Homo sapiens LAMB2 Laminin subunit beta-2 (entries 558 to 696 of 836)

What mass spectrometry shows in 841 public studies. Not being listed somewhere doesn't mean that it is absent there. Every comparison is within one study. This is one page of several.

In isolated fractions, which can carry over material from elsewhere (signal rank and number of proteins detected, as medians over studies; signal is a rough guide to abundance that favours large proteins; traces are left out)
kidney tubulointerstitium, cellular fraction | #420 of 2000 (1 study)
glioblastoma cells, culture medium | #460 of 2400 (1 study)
fibroblasts, nucleus | #780 of 6600 (1 study)
Brodmann area 39 cortex, sarkosyl-insoluble fraction | #340 of 1200 (1 study)
fibroblasts, organelles (Homo sapiens with Murine respirovirus) | #800 of 6700 (1 study)
fibroblasts, organelles | #800 of 6700 (1 study)
colorectal cancer cell lines, culture medium | #630 of 4100 (1 study)
OMM2.5 cells, extracellular vesicles | #410 of 1600 (1 study)
white matter, extracellular vesicles | #630 of 3500 (1 study)
Caco-2 cells, culture medium | #530 of 2200 (1 study)
colorectal cancer organoids, culture medium | #690 of 3700 (1 study)
iPSC-derived astrocytes, extracellular vesicles | #690 of 3600 (1 study)
JEG-3 cells, extracellular vesicles | #460 of 1600 (1 study)
iPSC-derived astrocytes, extracellular vesicles (Homo sapiens with JC polyomavirus) | #750 of 3600 (1 study)
LoVo cells, extracellular vesicles | #560 of 2000 (1 study)
kidney organoids, extracellular matrix | #760 of 3500 (1 study)
aorta, heparin cation exchange peak | #560 of 1900 (1 study)
pancreatic stellate cells, culture medium | #600 of 2100 (1 study)
Expi293F cells, extracellular vesicles | #710 of 2900 (1 study)
nasal epithelial cells, mucus | #840 of 4000 (1 study)
bronchial epithelial cells, mucus | #870 of 4000 (1 study)
lung cancer cell lines, culture medium | #900 of 4100 (1 study)
HEK293T cells, REEP5-positive ER membrane vesicles | #880 of 3700 (1 study)
liver, low-speed pellet | #880 of 3600 (1 study)
hippocampus, RIPA buffer extract | #970 of 4200 (1 study)
pancreatic cancer cell lines, culture medium | #1100 of 4100 (1 study)
engineered vascular tissue, soluble extract | #1600 of 8100 (1 study)
IMR-90 cells, soluble fraction | #1600 of 7100 (1 study)
glioblastoma cells, mitochondria-associated membranes | #2000 of 7500 (1 study)

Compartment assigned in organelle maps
endoplasmic reticulum (UniProt gives secreted and extracellular space) | MRC-5 cells, fibroblasts, U2OS cells, HEK293 cells, A549 cells

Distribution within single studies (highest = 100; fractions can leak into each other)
soft tissue cancer cell lines 100, ovary cancer cell lines 59, endometrium cancer cell lines 50, prostate cancer cell lines 49, down to haematopoietic and lymphoid cancer cell lines 8
BT-549 cells 100, HCC70 cells 59, HCC1937 cells 51, MCF7 cells 47, down to SK-BR-3 cells 23
CAL-51 cells 100, T47D cells 83, SUM149PT cells 79, MCF7 cells 78, down to HCC38 cells 53
SUM185PE cells 100, HCC1937 cells 87, BT-549 cells 87, HCC1599 cells 70, down to MDA-MB-468 cells 46
hepatic stellate cells 100, liver sinusoidal endothelial cells 60, hepatocytes 11, Kupffer cells 5
induced pluripotent stem cells 100, foreskin fibroblasts 68, embryoid bodies 27
induced pluripotent stem cells 100, HT-29 cells 14, RKO cells 8
embryonic stem cells 100, foreskin fibroblasts 72, embryoid bodies 46
embryonic stem cells 100, foreskin fibroblasts 65, embryoid bodies 47
RPMI-7951 cells 100, SK-MEL-3 cells 45, G-361 cells 38, A375 cells 37, down to SK-MEL-1 cells 22
KYSE-270 cells 100, SU.86.86 cells 6, COR-L24 cells 1, TT cells 1
skull 100, vertebra 39, pelvis 33
white adipose tissue 100, adipocytes 64, stromal vascular fraction 10
PLC/PRF/5 cells 100, HepG2 cells 80, Huh7 cells 46, SNU-182 cells 44, down to HuH-1 cells 7
NCI-H1975 cells 100, NCI-H2030 cells 70, LPS141 cells 60, MCF7 cells 45, down to A431 cells 28
cancer-associated fibroblasts culture medium 100, colorectal cancer cell lines culture medium 73, lung cancer cell lines culture medium 61, pancreatic cancer cell lines culture medium 55
SW1990 cells 100, PANC-1 cells 38, HPAC cells 9
LNCaP cells 100, GAMG cells 73, HepG2 cells 42, U2OS cells 22, down to K562 cells 2
NCI-H1975 cells culture medium 100, NCI-H1437 cells culture medium 49, NCI-H23 cells culture medium 9
OVSAHO cells 100, KURAMOCHI cells 90, A2780 cells 62, IGROV1 cells 49, down to CaOV3 cells 11
gastric tumor stroma 100, gastric tumor tissue 34, gastric tumor tissue immune cells 16
fractions of HEK293T cells: REEP5-positive ER membrane vesicles 100, microsomes 22, whole 8
fractions of HEK293T cells: SEC61b-positive ER membrane vesicles 100, microsomes 20, whole 9
fractions of aorta: whole extract 100, anion exchange late peak 27, anion exchange early peak 18
fractions of MDA-MB-231 cells: large extracellular vesicles 100, small extracellular vesicles 77, motile vesicles 34, blebbisomes 18

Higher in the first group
human 1BR3-hTERT immortalized fibroblasts; 6 Gy irradiation (48 h) vs untreated, in PBRM1 knockout cells: 1.9× (n=2)
human A375 melanoma cells; vemurafenib (24 h) vs untreated: 1.7× (n=3)
aortic valve tissue from human patients; severe calcific aortic stenosis vs non-stenotic controls: 2× (n=9)
human ASC/TERT1 adipose-derived mesenchymal stem cells carrying an empty vector; osteogenic induction for 14 days vs growth medium (day 0), mock control cells: 3.6× (n=3)
human ASC/TERT1 adipose-derived mesenchymal stem cells carrying a control shRNA vector; osteogenic induction for 14 days vs growth medium (day 0), control shRNA cells: 1.7× (n=3)
brain tissue from human donors; c9+FTLD-TDP vs healthy control: 1.8× (n=10)
human C3A hepatocellular carcinoma cells; 3D culture vs 2D culture: 1.6× (n=3)
cultured human cells (FamB set); Torin plus ATR inhibitor vs Torin alone: 1.4× (n=4)
extracellular matrix purified from cultured human dermal fibroblasts with inducible shRNA, treated with sorbitol; doxycycline-induced anti-PRSS35 shRNA vs anti-PRSS35 shRNA without doxycycline (DMSO): 2× (n=3)
secreted proteins in serum-free culture supernatant of primary human dermal fibroblasts; P2 + P5 peptides vs untreated: quantified only in P2+P5 peptides (n=3)
frontal cortex tissue homogenates from human donors; cerebral amyloid angiopathy vs non-demented controls (Braak 0-3): 1.7× (n=5)
conditioned medium of patient-derived human glioblastoma cell lines MGG4, MGG6 and MGG8; differentiated glioma cells vs glioma stem-like cells: 13× (n=3)
human HCT116 cells with auxin-inducible degron-tagged UPF1; auxin-induced UPF1 depletion (15 h) vs DMSO: 1.5× (n=5)
human HCT116 cells with auxin-inducible degron-tagged UPF1; auxin-induced UPF1 depletion (18 h) vs DMSO: 1.6× (n=5)
human HCT116 cells with auxin-inducible degron-tagged UPF1; auxin-induced UPF1 depletion (24 h) vs DMSO: 2.6× (n=4)
human HEK293 cells; alternative oxidase expression vs none, in COX6B1 knockout cells: 2.2× (n=3, technical repeats)
human HEK293 cells; COX6B1 knockout vs wild type: 1.7× (n=3)
human HEK293 cells; AOX expression in COX6B1 knockout vs COX6B1 knockout: 1.8× (n=3)
human HEK293 cells; ATP5F1B knockout vs wild type: 2.7× (n=3)
human HEK293T cells; chronic heat stress 39 °C for 4 days vs 37 °C, wild type: 3× (n=3)
human HEK293T cells; chronic heat stress 39 °C for 4 days vs 37 °C, Hsp90α knockout: 3.8× (n=3)
human HEK293T cells; chronic heat stress 39 °C for 4 days vs 37 °C, Hsp90β knockout: 4× (n=3)
human HEK293T cells; cPDS vs untreated: 2× (n=5)
human HEK293T cells; MG132 vs DMSO in complete medium: 1.7× (n=4)
human HFFF-TERT fibroblasts; MG132 (from 2 h after infection) vs no MG132, in vaccinia virus infection at 12 h: 2.3× (n=3)
human HT-1080 fibrosarcoma cells; elesclomol with CuCl2 vs vehicle (DMSO): 1.6× (n=3)
human HT-1080 fibrosarcoma cells; RSL3 vs vehicle (DMSO): 1.5× (n=3)
human HT29 colorectal cancer cells; PHD2 and GSTP1 double knockout vs control: 3.7× (n=3)
human hTERT RPE-1 retinal pigment epithelial cells; ionizing radiation-induced senescence vs proliferating cells: 1.6× (n=4)
day-12 induced neurons derived from human H9 embryonic stem cells; FAM134A/C double knockout vs wild type: 1.4× (n=3)
day-12 induced neurons derived from human H9 embryonic stem cells; FAM134A/B/C triple knockout vs wild type: 1.8× (n=3)
day-12 induced neurons derived from human H9 embryonic stem cells; FAM134A/B/C and TEX264 quadruple knockout vs wild type: 1.8× (n=3)
day-12 induced neurons derived from human H9 embryonic stem cells; FAM134A/B/C, TEX264 and CCPG1 quintuple knockout vs wild type: 2.2× (n=3)
day-12 induced neurons derived from human H9 embryonic stem cells; ATG12 knockout vs wild type: 1.8× (n=3)
human iPSC-derived cardiomyocytes; day 60 vs day 5 of maturation, wild type: 18× (n=3)
human iPSC-derived cardiomyocytes; day 60 vs day 5 of maturation, cTnC D65A mutant: 3.2× (n=3)
human Ff-I01 iPSCs differentiated into hepatocyte-like cells in 2D culture; day 17 of differentiation vs day 0 iPSCs: 5.1× (n=2)
human Ff-I01 iPSCs differentiated into hepatocyte-like cells in 2D culture; day 21 of differentiation vs day 0 iPSCs: 3.2× (n=3)
human jejunal enteroids derived from adult stem cells; apical-out suspension culture vs Matrigel culture, both in differentiation medium for 6 days: 3.1× (n=4)
human K029A melanoma cells; pitavastatin (24 h) vs DMSO, in BRAF-inhibitor resistant cells: 2.4× (n=3)
chronically BRAF-inhibitor adapted human K029A melanoma cells; pitavastatin (24 h) vs DMSO, in LacZ-expressing cells: 1.5× (n=3)
human KGN granulosa tumor cells; 50 µM forskolin (24 h) vs ethanol solvent control: 1.5× (n=3)
immortalized human KM155C25 skeletal muscle satellite cells; differentiation day 1 (24 h) vs proliferating myoblasts (day -1): 1.5× (n=3)
immortalized human KM155C25 skeletal muscle satellite cells; differentiation day 2 (48 h) vs proliferating myoblasts (day -1): 1.4× (n=3)
immortalized human KM155C25 skeletal muscle satellite cells; differentiation day 3 (72 h) vs proliferating myoblasts (day -1): 1.7× (n=3)
immortalized human KM155C25 skeletal muscle satellite cells; differentiation day 4 (96 h) vs proliferating myoblasts (day -1): 1.9× (n=3)
liver tissue from patients with hepatocellular carcinoma; hepatocellular carcinoma tumor vs adjacent non-tumor tissue: 1.6× (n=124)
RIPA-soluble protein fraction of human liver tissue; severe alcohol-related hepatitis vs healthy liver: 3.4× (n=11)
RIPA-insoluble protein fraction of human liver tissue; severe alcohol-related hepatitis vs healthy liver: 5.4× (n=11)
human LNCaP prostate cancer cells vs human RWPE-1 benign prostate epithelial cells; LNCaP prostate cancer cells vs benign RWPE-1 cells, both in MEM: 3.4× (n=3)
human MCF7 breast cancer cells; STARD7 shRNA knockdown vs control shRNA: 2.1× (n=3)
human MCF7 breast cancer cells; long-term estrogen-deprived (LTED) cells in their own estrogen-free medium vs parental cells in normal medium: 2.9× (n=3)
human MCF7 breast cancer cells; long-term estrogen deprivation vs parental regular medium: 3× (n=3)
human MDA-MB-231 breast cancer cells; palbociclib (7 days) vs DMSO, in serum-containing medium: 2.2× (n=2)
human MDA-MB-231 breast cancer cells; palbociclib (7 days) vs DMSO, serum-free medium for the last 24 h: 1.6× (n=3)
human MEL202 uveal melanoma cells with SF3B1 R625G mutation; talazoparib (50 nM, 48 h) vs DMSO: 1.3× (n=3)
primary human myotubes differentiated in culture from skeletal muscle myoblasts in serum-free medium; day 10 vs day 1 of differentiation, without IGF1: 1.6× (n=4)
primary human myotubes differentiated in culture from skeletal muscle myoblasts in serum-free medium; day 10 vs day 1 of differentiation, with IGF1: 1.8× (n=4)
conditioned medium of immortalized Duchenne muscular dystrophy human myotubes; TGFb1 (20 ng/ml, 5 h) vs untreated, both with SETDB1 knockdown: 3.5× (n=3)
human NCI-H2030 lung cancer cells; CDS2 knockout vs control sgRNA: 1.5× (n=4)
pancreatic cells differentiated in vitro from human embryonic stem cell line HUES8; day 59 duct-like organoids vs day 13 pancreatic progenitors: 2.5× (n=3)
conditioned medium of human pancreatic stellate cells; crenolanib vs PDGFB: 2.2× (n=3)
human PC3 prostate cancer cells vs human RWPE-1 benign prostate epithelial cells; PC3 prostate cancer cells vs benign RWPE-1 cells, both in MEM: 7.3× (n=3)
human PC3 cells; compound T (48 h) vs DMSO: 1.8× (n=3)
conditioned medium of placenta-derived mesenchymal stromal cells from human donors; IL-1β priming vs unprimed: 1.6× (n=3)
human ReNcell neural stem cells differentiated into neurons; day 3 vs day 0 of neuronal induction, 2D culture: 1.9× (n=2)
human ReNcell neural stem cells differentiated into neurons; day 8 vs day 0 of neuronal induction, 2D culture: 1.5× (n=2)
human ReNcell neural stem cells differentiated into neurons; day 18 vs day 0 of neuronal induction, 2D culture: 1.8× (n=2)
human ReNcell neural stem cells differentiated into neurons; day 3 vs day 0 of neuronal induction, 3D culture: 2× (n=2); this study has 2 more such comparisons
full-thickness skin biopsies from leg wounds of healthy older adults; 2 days after wounding vs 1 day after wounding: 1.7× (n=14)
formalin-fixed paraffin-embedded soft tissue sarcoma tumours from patients; leiomyosarcoma vs undifferentiated pleomorphic sarcoma: 3.1× (n=10)
patient-derived SU-DIPGXIII diffuse midline glioma cells; FB23-2 (8 µM, 24 h) vs DMSO: 2× (n=3)
human SW1222 colorectal cancer cells; hypoxia vs normoxia, both at pH 6.4: 1.8× (n=3)
laser-microdissected grey matter of temporal cortex from human post-mortem brain; semantic dementia vs non-demented controls: 1.7× (n=22)
formalin-fixed paraffin-embedded testis biopsies from men with azoospermia; Sertoli cell only syndrome vs obstructive azoospermia with normal spermatogenesis: 1.5× (n=9)
human naive pluripotent stem cells differentiated in 2D culture toward trophectoderm; 2% DMSO vs N2B27 medium without DMSO: 1.8×
human VCaP prostate cancer cells after 2 days in hormone-deprived medium; 1 nM R1881 for 14 h vs DMSO: 3× (n=3)
laser-microdissected formalin-fixed post-mortem human brain tissue; MS chronic inactive lesion vs control white matter: 2.4× (n=3)

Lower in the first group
human A549 cells; influenza A virus infection (18 h) vs mock: 3.6× (n=3)
adrenal gland tissue from children; adrenocortical tumour vs normal adrenal tissue: 3.2× (n=32)
albumin-depleted amniotic fluid from pregnant women; about 26 weeks vs about 20 weeks of gestation: 1.6× (n=7)
concentrated conditioned medium of human bone marrow-derived multipotent stromal cells cultured in serum-free medium; CHIR99021 vs untreated: 1.6× (n=4)
concentrated conditioned medium of human bone marrow-derived multipotent stromal cells cultured in serum-free medium; CHIR99021 plus IFN-gamma vs untreated: 1.8× (n=4)
surgically resected breast tissue from patients with triple-negative breast cancer; triple-negative breast tumor vs matched adjacent non-tumor tissue: 9.4× (n=9)